**At5g15780 At5g15780 in Arabidopsis thaliana**

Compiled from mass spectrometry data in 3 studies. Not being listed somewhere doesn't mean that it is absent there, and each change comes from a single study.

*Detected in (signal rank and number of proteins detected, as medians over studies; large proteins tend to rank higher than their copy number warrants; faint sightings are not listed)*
seed: rank 2600 of 7800 (1 study)

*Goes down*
imbibed (48 h) vs after-ripened seeds, monosomal fraction — seeds of Arabidopsis thaliana accession Cvi-0 — quantified only in Cvi AR mono (n=3)
nitrogen starvation vs control with nitrogen — Arabidopsis thaliana Col-0 plants — quantified only in control (n=4)